Title: Saccharomyces cerevisiae Protoporphyrinogen oxidase (HEM14)

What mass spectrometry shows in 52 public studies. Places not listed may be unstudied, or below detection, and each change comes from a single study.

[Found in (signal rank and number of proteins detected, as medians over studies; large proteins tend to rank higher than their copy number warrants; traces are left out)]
* meiotic cells — rank 1300 of 2600 (1 study)
* cultured cells — rank 1700 of 3600 (44 studies, middle half 1200 to 2200)

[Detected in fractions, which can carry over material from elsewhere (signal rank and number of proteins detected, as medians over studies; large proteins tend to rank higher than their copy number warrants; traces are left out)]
* cultured cells, mitochondria — rank 500 of 2800 (5 studies, 110 to 990)
* cultured cells, vacuolar membrane — rank 660 of 2600 (1 study)
* cultured cells, carbonate-washed membranes — rank 820 of 2900 (1 study)
* cultured cells, insoluble fraction — rank 960 of 3300 (1 study)
* cultured cells, nucleus — rank 1000 of 3400 (1 study)

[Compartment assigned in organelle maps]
* mitochondrion — yeast cells

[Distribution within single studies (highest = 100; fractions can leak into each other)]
* fractions of cultured cells: ER membranes, Rtn1 immunoisolation 100, carbonate-washed membranes 60, crude membranes 42, whole 31
* fractions of cultured cells: 3,000 g pellet 100, 1,000 g pellet 75, 6,000 g pellet 24

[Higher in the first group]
* tunicamycin (4 h) vs untreated, in wild-type Saccharomyces cerevisiae cells grown in SCD medium: 1.6× (n=4)

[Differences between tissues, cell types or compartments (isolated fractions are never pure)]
* Elo3-isolated ER membranes vs whole cell lysate, in Saccharomyces cerevisiae cells expressing Elo3 bait grown in SCD complete medium: 3.4× higher (n=3)
* Rtn1-isolated ER membranes vs whole cell lysate, in Saccharomyces cerevisiae cells expressing Rtn1 bait grown in SCD complete medium: 2.9× higher (n=3)